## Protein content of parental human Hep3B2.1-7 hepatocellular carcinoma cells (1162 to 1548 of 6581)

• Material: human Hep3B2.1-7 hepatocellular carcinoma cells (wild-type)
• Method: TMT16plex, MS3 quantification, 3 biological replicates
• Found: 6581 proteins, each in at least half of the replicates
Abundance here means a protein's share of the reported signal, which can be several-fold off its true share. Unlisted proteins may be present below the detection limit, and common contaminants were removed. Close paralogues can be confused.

| rank | gene name | accession | share (ppm) |
| --- | --- | --- | --- |
| 1162 | HSD17B10 | Q99714 | 220 |
| 1163 | SH3BP4 | Q9P0V3 | 220 |
| 1164 | TFAM | Q00059 | 220 |
| 1165 | SMARCA1 | P28370 | 220 |
| 1166 | HNRNPH2 | P55795 | 220 |
| 1167 | WNK1 | Q9H4A3 | 220 |
| 1168 | EMC1 | Q8N766 | 220 |
| 1169 | SWAP70 | Q9UH65 | 220 |
| 1170 | POLDIP2 | Q9Y2S7 | 210 |
| 1171 | DDX20 | Q9UHI6 | 210 |
| 1172 | CRK | P46108 | 210 |
| 1173 | TBCA | O75347 | 210 |
| 1174 | GNL1 | P36915 | 210 |
| 1175 | EPS15L1 | Q9UBC2 | 210 |
| 1176 | IVD | P26440 | 210 |
| 1177 | GDI2 | P50395 | 210 |
| 1178 | DDX39A | O00148 | 210 |
| 1179 | ERAP1 | Q9NZ08 | 210 |
| 1180 | FNDC3B | Q53EP0 | 210 |
| 1181 | ALDH3A2 | P51648 | 210 |
| 1182 | HNRNPA0 | Q13151 | 210 |
| 1183 | OTUB1 | Q96FW1 | 210 |
| 1184 | RDH11 | Q8TC12 | 210 |
| 1185 | ECI2 | O75521 | 210 |
| 1186 | TXN | P10599 | 210 |
| 1187 | AGL | P35573 | 210 |
| 1188 | GATD3 | P0DPI2 | 210 |
| 1189 | DHX16 | O60231 | 210 |
| 1190 | RFC4 | P35249 | 210 |
| 1191 | CSTF3 | Q12996 | 210 |
| 1192 | ATP1B1 | P05026 | 210 |
| 1193 | TPD52L2 | O43399 | 210 |
| 1194 | SELENBP1 | Q13228 | 210 |
| 1195 | HSPA4L | O95757 | 210 |
| 1196 | AK4 | P27144 | 210 |
| 1197 | PDXDC1 | Q6P996 | 210 |
| 1198 | IDH3B | O43837 | 210 |
| 1199 | CCDC50 | Q8IVM0 | 210 |
| 1200 | CTCF | P49711 | 210 |
| 1201 | RBM39 | Q14498 | 210 |
| 1202 | PCCB | P05166 | 210 |
| 1203 | BCAS2 | O75934 | 210 |
| 1204 | MAP4K4 | O95819 | 210 |
| 1205 | GPX4 | P36969 | 210 |
| 1206 | NHLRC2 | Q8NBF2 | 210 |
| 1207 | PHF5A | Q7RTV0 | 210 |
| 1208 | PCCA | P05165 | 210 |
| 1209 | PIN1 | Q13526 | 210 |
| 1210 | SUGT1 | Q9Y2Z0 | 210 |
| 1211 | ARID1A | O14497 | 210 |
| 1212 | MRPL12 | P52815 | 210 |
| 1213 | DDX6 | P26196 | 210 |
| 1214 | SRPRB | Q9Y5M8 | 210 |
| 1215 | GMDS | O60547 | 210 |
| 1216 | SPCS2 | Q15005 | 210 |
| 1217 | PGM2 | Q96G03 | 210 |
| 1218 | YWHAB | P31946 | 210 |
| 1219 | SEC24D | O94855 | 210 |
| 1220 | GK | P32189 | 210 |
| 1221 | LACTB2 | Q53H82 | 210 |
| 1222 | OCIAD1 | Q9NX40 | 210 |
| 1223 | CSRP2 | Q16527 | 210 |
| 1224 | TACC1 | O75410 | 210 |
| 1225 | H2AZ1 | P0C0S5 | 210 |
| 1226 | MESD | Q14696 | 210 |
| 1227 | DDX24 | Q9GZR7 | 200 |
| 1228 | FKBP14 | Q9NWM8 | 200 |
| 1229 | H1-5 | P16401 | 200 |
| 1230 | JAG1 | P78504 | 200 |
| 1231 | TMCO1 | Q9UM00 | 200 |
| 1232 | SKP1 | P63208 | 200 |
| 1233 | ILK | Q13418 | 200 |
| 1234 | RPS20 | P60866 | 200 |
| 1235 | ENO3 | P13929 | 200 |
| 1236 | SUGP2 | Q8IX01 | 200 |
| 1237 | EIF5 | P55010 | 200 |
| 1238 | OS9 | Q13438 | 200 |
| 1239 | SLTM | Q9NWH9 | 200 |
| 1240 | XPO5 | Q9HAV4 | 200 |
| 1241 | CRYZ | Q08257 | 200 |
| 1242 | RPL14 | P50914 | 200 |
| 1243 | PFDN5 | Q99471 | 200 |
| 1244 | PPAT | Q06203 | 200 |
| 1245 | USP14 | P54578 | 200 |
| 1246 | SERPINB6 | P35237 | 200 |
| 1247 | POFUT2 | Q9Y2G5 | 200 |
| 1248 | FKBP8 | Q14318 | 200 |
| 1249 | PPP5C | P53041 | 200 |
| 1250 | GLO1 | Q04760 | 200 |
| 1251 | AP3D1 | O14617 | 200 |
| 1252 | FKBP9 | O95302 | 200 |
| 1253 | LEMD3 | Q9Y2U8 | 200 |
| 1254 | PREB | Q9HCU5 | 200 |
| 1255 | MRPL40 | Q9NQ50 | 200 |
| 1256 | AP1M1 | Q9BXS5 | 200 |
| 1257 | ASH2L | Q9UBL3 | 200 |
| 1258 | RAI14 | Q9P0K7 | 200 |
| 1259 | AP1B1 | Q10567 | 200 |
| 1260 | BRD4 | O60885 | 200 |
| 1261 | CDK5RAP3 | Q96JB5 | 200 |
| 1262 | SQSTM1 | Q13501 | 200 |
| 1263 | ANXA6 | P08133 | 200 |
| 1264 | MIX23 | Q4VC31 | 200 |
| 1265 | SEPTIN10 | Q9P0V9 | 200 |
| 1266 | NXN | Q6DKJ4 | 200 |
| 1267 | DPYSL3 | Q14195 | 200 |
| 1268 | PICALM | Q13492 | 200 |
| 1269 | GTF3C4 | Q9UKN8 | 200 |
| 1270 | INF2 | Q27J81 | 200 |
| 1271 | CLUH | O75153 | 200 |
| 1272 | GTPBP10 | A4D1E9 | 200 |
| 1273 | TSNAX | Q99598 | 200 |
| 1274 | PPIF | P30405 | 200 |
| 1275 | RBM8A | Q9Y5S9 | 200 |
| 1276 | CTSB | P07858 | 200 |
| 1277 | GCC2 | Q8IWJ2 | 200 |
| 1278 | MRPL24 | Q96A35 | 200 |
| 1279 | TAF15 | Q92804 | 200 |
| 1280 | PGM3 | O95394 | 200 |
| 1281 | CTR9 | Q6PD62 | 200 |
| 1282 | ALDH16A1 | Q8IZ83 | 200 |
| 1283 | LPP | Q93052 | 200 |
| 1284 | NTPCR | Q9BSD7 | 200 |
| 1285 | ETF1 | P62495 | 200 |
| 1286 | ZNF207 | O43670 | 200 |
| 1287 | NUP54 | Q7Z3B4 | 200 |
| 1288 | KNTC1 | P50748 | 200 |
| 1289 | HEXIM1 | O94992 | 200 |
| 1290 | GEMIN4 | P57678 | 200 |
| 1291 | PACSIN3 | Q9UKS6 | 200 |
| 1292 | NT5DC1 | Q5TFE4 | 200 |
| 1293 | OXA1L | Q15070 | 190 |
| 1294 | MPST | P25325 | 190 |
| 1295 | DOCK7 | Q96N67 | 190 |
| 1296 | CLTB | P09497 | 190 |
| 1297 | ACADSB | P45954 | 190 |
| 1298 | SPTLC1 | O15269 | 190 |
| 1299 | ACOT9 | Q9Y305 | 190 |
| 1300 | NAP1L1 | P55209 | 190 |
| 1301 | DHX36 | Q9H2U1 | 190 |
| 1302 | CENPV | Q7Z7K6 | 190 |
| 1303 | PLOD1 | Q02809 | 190 |
| 1304 | CCDC6 | Q16204 | 190 |
| 1305 | TXNDC12 | O95881 | 190 |
| 1306 | PTPN1 | P18031 | 190 |
| 1307 | CDK11B | P21127 | 190 |
| 1308 | PELP1 | Q8IZL8 | 190 |
| 1309 | PGM1 | P36871 | 190 |
| 1310 | PSMB5 | P28074 | 190 |
| 1311 | CYB5A | P00167 | 190 |
| 1312 | HMGCS1 | Q01581 | 190 |
| 1313 | AP2B1 | P63010 | 190 |
| 1314 | SPAG9 | O60271 | 190 |
| 1315 | TPT1 | P13693 | 190 |
| 1316 | EPCAM | P16422 | 190 |
| 1317 | MRPL39 | Q9NYK5 | 190 |
| 1318 | EIF6 | P56537 | 190 |
| 1319 | TLN2 | Q9Y4G6 | 190 |
| 1320 | PYCR2 | Q96C36 | 190 |
| 1321 | OAT | P04181 | 190 |
| 1322 | RELA | Q04206 | 190 |
| 1323 | RPAP3 | Q9H6T3 | 190 |
| 1324 | RBM26 | Q5T8P6 | 190 |
| 1325 | LUC7L2 | Q9Y383 | 190 |
| 1326 | MAIP1 | Q8WWC4 | 190 |
| 1327 | EIF4A2 | Q14240 | 190 |
| 1328 | LRP1 | Q07954 | 190 |
| 1329 | CDC42 | P60953 | 190 |
| 1330 | RPA1 | P27694 | 190 |
| 1331 | BIRC6 | Q9NR09 | 190 |
| 1332 | CPT1A | P50416 | 190 |
| 1333 | RAE1 | P78406 | 190 |
| 1334 | CUL4B | Q13620 | 190 |
| 1335 | UBR5 | O95071 | 190 |
| 1336 | PCYT2 | Q99447 | 190 |
| 1337 | PLAA | Q9Y263 | 190 |
| 1338 | ZNF687 | Q8N1G0 | 190 |
| 1339 | RAP1B | P61224 | 190 |
| 1340 | SUN1 | O94901 | 190 |
| 1341 | POLA1 | P09884 | 190 |
| 1342 | PHF6 | Q8IWS0 | 190 |
| 1343 | MRE11 | P49959 | 190 |
| 1344 | USP39 | Q53GS9 | 190 |
| 1345 | BCAM | P50895 | 190 |
| 1346 | RPLP2 | P05387 | 190 |
| 1347 | APMAP | Q9HDC9 | 190 |
| 1348 | UACA | Q9BZF9 | 190 |
| 1349 | SRSF9 | Q13242 | 190 |
| 1350 | RBM12B | Q8IXT5 | 190 |
| 1351 | UCHL5 | Q9Y5K5 | 190 |
| 1352 | BAG3 | O95817 | 190 |
| 1353 | RAB35 | Q15286 | 190 |
| 1354 | EDC3 | Q96F86 | 190 |
| 1355 | PPWD1 | Q96BP3 | 180 |
| 1356 | GGCX | P38435 | 180 |
| 1357 | IDE | P14735 | 180 |
| 1358 | LMAN2 | Q12907 | 180 |
| 1359 | CEBPZ | Q03701 | 180 |
| 1360 | DDX47 | Q9H0S4 | 180 |
| 1361 | SKIC2 | Q15477 | 180 |
| 1362 | BUB3 | O43684 | 180 |
| 1363 | FAM50A | Q14320 | 180 |
| 1364 | SYNE2 | Q8WXH0 | 180 |
| 1365 | FKBP5 | Q13451 | 180 |
| 1366 | GOLGA4 | Q13439 | 180 |
| 1367 | XPOT | O43592 | 180 |
| 1368 | PLD1 | Q13393 | 180 |
| 1369 | CUL1 | Q13616 | 180 |
| 1370 | MYO18A | Q92614 | 180 |
| 1371 | TCEA1 | P23193 | 180 |
| 1372 | BOP1 | Q14137 | 180 |
| 1373 | POFUT1 | Q9H488 | 180 |
| 1374 | WDR12 | Q9GZL7 | 180 |
| 1375 | NUDT16 | Q96DE0 | 180 |
| 1376 | SEC23IP | Q9Y6Y8 | 180 |
| 1377 | ITGA6 | P23229 | 180 |
| 1378 | KIF23 | Q02241 | 180 |
| 1379 | ERC1 | Q8IUD2 | 180 |
| 1380 | HARS1 | P12081 | 180 |
| 1381 | NPC2 | P61916 | 180 |
| 1382 | MPC2 | O95563 | 180 |
| 1383 | COPE | O14579 | 180 |
| 1384 | NFXL1 | Q6ZNB6 | 180 |
| 1385 | EXOSC7 | Q15024 | 180 |
| 1386 | USP47 | Q96K76 | 180 |
| 1387 | IRF2BP2 | Q7Z5L9 | 180 |
| 1388 | HDHD5 | Q9BXW7 | 180 |
| 1389 | PTPN23 | Q9H3S7 | 180 |
| 1390 | NCBP1 | Q09161 | 180 |
| 1391 | DCDC2 | Q9UHG0 | 180 |
| 1392 | EPB41 | P11171 | 180 |
| 1393 | SNX6 | Q9UNH7 | 180 |
| 1394 | ANP32A | P39687 | 180 |
| 1395 | FAM120A | Q9NZB2 | 180 |
| 1396 | TMEM43 | Q9BTV4 | 180 |
| 1397 | FAM98A | Q8NCA5 | 180 |
| 1398 | TFIP11 | Q9UBB9 | 180 |
| 1399 | KDM3B | Q7LBC6 | 180 |
| 1400 | WDR46 | O15213 | 180 |
| 1401 | ANP32B | Q92688 | 180 |
| 1402 | UBE4B | O95155 | 180 |
| 1403 | AAK1 | Q2M2I8 | 180 |
| 1404 | NDUFAB1 | O14561 | 180 |
| 1405 | HTATSF1 | O43719 | 180 |
| 1406 | FBLIM1 | Q8WUP2 | 180 |
| 1407 | ASAH1 | Q13510 | 180 |
| 1408 | DAZAP1 | Q96EP5 | 180 |
| 1409 | SLC4A1AP | Q9BWU0 | 180 |
| 1410 | MAN1A1 | P33908 | 180 |
| 1411 | SMARCA5 | O60264 | 180 |
| 1412 | EPS8 | Q12929 | 180 |
| 1413 | FARP1 | Q9Y4F1 | 180 |
| 1414 | RFC2 | P35250 | 180 |
| 1415 | TRIR | Q9BQ61 | 180 |
| 1416 | HGS | O14964 | 180 |
| 1417 | PHIP | Q8WWQ0 | 180 |
| 1418 | PDIA5 | Q14554 | 180 |
| 1419 | TGFBI | Q15582 | 180 |
| 1420 | RPRD1B | Q9NQG5 | 180 |
| 1421 | APEH | P13798 | 180 |
| 1422 | PABPN1 | Q86U42 | 180 |
| 1423 | P4HA2 | O15460 | 180 |
| 1424 | HBS1L | Q9Y450 | 180 |
| 1425 | SNX1 | Q13596 | 180 |
| 1426 | HTT | P42858 | 180 |
| 1427 | SARNP | P82979 | 180 |
| 1428 | C1QBP | Q07021 | 180 |
| 1429 | MET | P08581 | 180 |
| 1430 | SRSF3 | P84103 | 180 |
| 1431 | RNF20 | Q5VTR2 | 180 |
| 1432 | ISOC1 | Q96CN7 | 180 |
| 1433 | DCAF13 | Q9NV06 | 180 |
| 1434 | USP10 | Q14694 | 180 |
| 1435 | RFC5 | P40937 | 180 |
| 1436 | PAF1 | Q8N7H5 | 180 |
| 1437 | ASGR2 | P07307 | 180 |
| 1438 | NUCB2 | P80303 | 170 |
| 1439 | IK | Q13123 | 170 |
| 1440 | NCOR1 | O75376 | 170 |
| 1441 | CPSF2 | Q9P2I0 | 170 |
| 1442 | RAB14 | P61106 | 170 |
| 1443 | OCRL | Q01968 | 170 |
| 1444 | ARMT1 | Q9H993 | 170 |
| 1445 | WDR3 | Q9UNX4 | 170 |
| 1446 | GAK | O14976 | 170 |
| 1447 | CLASP1 | Q7Z460 | 170 |
| 1448 | ATG7 | O95352 | 170 |
| 1449 | PPP1R18 | Q6NYC8 | 170 |
| 1450 | PDAP1 | Q13442 | 170 |
| 1451 | ISG15 | P05161 | 170 |
| 1452 | RPS25 | P62851 | 170 |
| 1453 | STIM1 | Q13586 | 170 |
| 1454 | MAGOH | P61326 | 170 |
| 1455 | CPSF1 | Q10570 | 170 |
| 1456 | PSME2 | Q9UL46 | 170 |
| 1457 | NAMPT | P43490 | 170 |
| 1458 | SF1 | Q15637 | 170 |
| 1459 | GALNT2 | Q10471 | 170 |
| 1460 | MRPL49 | Q13405 | 170 |
| 1461 | THOP1 | P52888 | 170 |
| 1462 | STXBP2 | Q15833 | 170 |
| 1463 | SLC1A5 | Q15758 | 170 |
| 1464 | NDUFA4 | O00483 | 170 |
| 1465 | DCXR | Q7Z4W1 | 170 |
| 1466 | PFDN2 | Q9UHV9 | 170 |
| 1467 | MAP2K2 | P36507 | 170 |
| 1468 | NKRF | O15226 | 170 |
| 1469 | NIPSNAP2 | O75323 | 170 |
| 1470 | GPKOW | Q92917 | 170 |
| 1471 | DHX8 | Q14562 | 170 |
| 1472 | SFXN1 | Q9H9B4 | 170 |
| 1473 | CKB | P12277 | 170 |
| 1474 | TXLNA | P40222 | 170 |
| 1475 | PTBP3 | O95758 | 170 |
| 1476 | RNF40 | O75150 | 170 |
| 1477 | CERT1 | Q9Y5P4 | 170 |
| 1478 | EIF1AX | P47813 | 170 |
| 1479 | KIF14 | Q15058 | 170 |
| 1480 | PARD3 | Q8TEW0 | 170 |
| 1481 | FABP1 | P07148 | 170 |
| 1482 | NPLOC4 | Q8TAT6 | 170 |
| 1483 | GGH | Q92820 | 170 |
| 1484 | DECR2 | Q9NUI1 | 170 |
| 1485 | PDHA1 | P08559 | 170 |
| 1486 | CSTF1 | Q05048 | 170 |
| 1487 | MCTS1 | Q9ULC4 | 170 |
| 1488 | TRMT1 | Q9NXH9 | 170 |
| 1489 | POGZ | Q7Z3K3 | 170 |
| 1490 | SMU1 | Q2TAY7 | 170 |
| 1491 | CNP | P09543 | 170 |
| 1492 | TBL3 | Q12788 | 170 |
| 1493 | NID1 | P14543 | 170 |
| 1494 | ATP5PO | P48047 | 170 |
| 1495 | NUDT21 | O43809 | 170 |
| 1496 | PATL1 | Q86TB9 | 170 |
| 1497 | DICER1 | Q9UPY3 | 170 |
| 1498 | TSR1 | Q2NL82 | 170 |
| 1499 | YBX1 | P67809 | 170 |
| 1500 | NRDC | O43847 | 170 |
| 1501 | NAA10 | P41227 | 170 |
| 1502 | PHACTR4 | Q8IZ21 | 170 |
| 1503 | SNAP23 | O00161 | 170 |
| 1504 | WDR82 | Q6UXN9 | 170 |
| 1505 | HIP1 | O00291 | 170 |
| 1506 | CMTR1 | Q8N1G2 | 160 |
| 1507 | CNPY3 | Q9BT09 | 160 |
| 1508 | RPL24 | P83731 | 160 |
| 1509 | PPA1 | Q15181 | 160 |
| 1510 | NOL10 | Q9BSC4 | 160 |
| 1511 | GORASP2 | Q9H8Y8 | 160 |
| 1512 | MMS19 | Q96T76 | 160 |
| 1513 | PRKRA | O75569 | 160 |
| 1514 | STT3B | Q8TCJ2 | 160 |
| 1515 | TAGLN3 | Q9UI15 | 160 |
| 1516 | NAPG | Q99747 | 160 |
| 1517 | GNAS | P63092 | 160 |
| 1518 | DNAJC9 | Q8WXX5 | 160 |
| 1519 | GOLGA3 | Q08378 | 160 |
| 1520 | PSME4 | Q14997 | 160 |
| 1521 | NEK9 | Q8TD19 | 160 |
| 1522 | ANKFY1 | Q9P2R3 | 160 |
| 1523 | NDUFS2 | O75306 | 160 |
| 1524 | PSMB2 | P49721 | 160 |
| 1525 | PEA15 | Q15121 | 160 |
| 1526 | GATAD2B | Q8WXI9 | 160 |
| 1527 | FAHD1 | Q6P587 | 160 |
| 1528 | PIK3C2A | O00443 | 160 |
| 1529 | GPT2 | Q8TD30 | 160 |
| 1530 | CHMP4A | Q9BY43 | 160 |
| 1531 | DHX29 | Q7Z478 | 160 |
| 1532 | ABCF2 | Q9UG63 | 160 |
| 1533 | NVL | O15381 | 160 |
| 1534 | UBA3 | Q8TBC4 | 160 |
| 1535 | TMEM33 | P57088 | 160 |
| 1536 | SSH3 | Q8TE77 | 160 |
| 1537 | KIF2C | Q99661 | 160 |
| 1538 | MRPL46 | Q9H2W6 | 160 |
| 1539 | LEMD2 | Q8NC56 | 160 |
| 1540 | ATL3 | Q6DD88 | 160 |
| 1541 | SEPTIN11 | Q9NVA2 | 160 |
| 1542 | RCN2 | Q14257 | 160 |
| 1543 | NLE1 | Q9NVX2 | 160 |
| 1544 | AKAP12 | Q02952 | 160 |
| 1545 | VBP1 | P61758 | 160 |
| 1546 | ANAPC1 | Q9H1A4 | 160 |
| 1547 | SBDS | Q9Y3A5 | 160 |
| 1548 | LIMS1 | P48059 | 160 |